CELE_K11D9.3, Major facilitator superfamily (MFS) profile domain-containing protein in Caenorhabditis elegans [G5EEI9]

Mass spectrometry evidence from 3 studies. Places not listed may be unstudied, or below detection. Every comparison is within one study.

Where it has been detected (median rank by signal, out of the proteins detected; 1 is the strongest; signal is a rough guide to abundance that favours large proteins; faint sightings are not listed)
- whole organism [#2700 of 5300 (1 study)]

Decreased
- day 6 vs day 0, wild type [insoluble protein aggregates from Caenorhabditis elegans]: quantified only in wt D0 (n=3)
- day 5 vs day 1 of adulthood, wild type [whole adult C. elegans worms]: 1.8-fold (n=4)